Cricetulus griseus I79_005053 Small nuclear ribonucleoprotein-associated protein

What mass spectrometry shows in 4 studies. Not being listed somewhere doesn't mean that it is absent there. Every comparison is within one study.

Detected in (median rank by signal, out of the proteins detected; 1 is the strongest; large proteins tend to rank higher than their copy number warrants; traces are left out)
CHO-K1GS cells; rank 1000 of 4700 (1 study)
CHO-K1 cells; rank 1200 of 5000 (2 studies, 360 to 2100)

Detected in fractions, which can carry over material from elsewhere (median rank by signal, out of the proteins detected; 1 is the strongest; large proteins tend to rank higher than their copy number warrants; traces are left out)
CHO cells, subcellular fractions pooled; rank 290 of 4600 (1 study)
CHO cells, culture medium; rank 320 of 1400 (1 study)